**Fjoh_0150 – TonB-dependent receptor, plug in Flavobacterium johnsoniae [A5FNN2]**

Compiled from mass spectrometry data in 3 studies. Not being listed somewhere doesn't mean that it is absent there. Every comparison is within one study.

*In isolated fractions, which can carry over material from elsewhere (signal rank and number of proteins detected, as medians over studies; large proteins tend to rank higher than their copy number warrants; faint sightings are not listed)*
- cultured cells, outer membrane — #160 of 1800 (1 study)
- cultured cells, membranes — #390 of 1800 (1 study)

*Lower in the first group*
- BamA depletion (aTC removed 6 h) vs BamA induced (with aTC) [membranes of Flavobacterium johnsoniae UW101 bamA depletion strain grown in CYE medium]: 3.8-fold (n=3)